== ER membrane protein complex subunit 8/9 homolog (EMB2731), Arabidopsis thaliana ==

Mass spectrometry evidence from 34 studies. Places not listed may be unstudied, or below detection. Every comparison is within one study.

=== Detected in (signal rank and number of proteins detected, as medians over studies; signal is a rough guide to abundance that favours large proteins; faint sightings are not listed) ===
• root — #1400 of 6600 (5 studies, 1300 to 3100)
• leaf — #1500 of 3700 (3 studies, 620 to 2000)
• embryo — #1200 of 1900 (1 study)
• shoot — #2100 of 6000 (3 studies, 1900 to 2400)
• cell suspension culture — #2000 of 4800 (1 study)
• whole plant — #2200 of 5400 (4 studies, 1700 to 3100)
• cultured cells — #1800 of 3500 (3 studies, 1700 to 2000)
• seed — #2600 of 7800 (1 study)
• rosette — #2200 of 4600 (2 studies, 1600 to 2800)
• seedling — #2500 of 5000 (12 studies, middle half 1900 to 3100)

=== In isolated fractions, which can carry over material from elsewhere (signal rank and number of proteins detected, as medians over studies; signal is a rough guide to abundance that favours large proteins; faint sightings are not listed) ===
• root, plasma membrane — #670 of 4800 (1 study)
• seed, monosomes — #1800 of 6300 (1 study)

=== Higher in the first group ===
• Arabidopsis thaliana plants; nitrogen starvation vs control with nitrogen, in atg7 knockout: 1.8-fold (n=4)

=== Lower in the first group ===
• seeds of Arabidopsis thaliana accession Cvi-0 vs seeds of Arabidopsis thaliana accession Col-0; Cvi-0 vs Col-0, imbibed seeds, polysomal fraction: 3.2-fold (n=3)

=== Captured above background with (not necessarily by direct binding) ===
• streptavidin pull-downs of biotinylated proteins from 4-day-old Arabidopsis thaliana seedlings; PNET1-TurboID pull-down vs wild type: quantified only in PNET1-TurboID (n=2)